## UDP-glucose:glycoprotein glucosyltransferase (MGAL_10B055210), Mytilus galloprovincialis

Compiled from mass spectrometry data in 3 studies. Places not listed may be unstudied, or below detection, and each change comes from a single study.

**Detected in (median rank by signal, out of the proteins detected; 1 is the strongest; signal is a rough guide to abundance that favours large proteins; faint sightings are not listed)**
• oocytes [rank 56 of 2700 (1 study)]
• gill [rank 360 of 3600 (1 study)]
• hemocytes [rank 610 of 1100 (1 study)]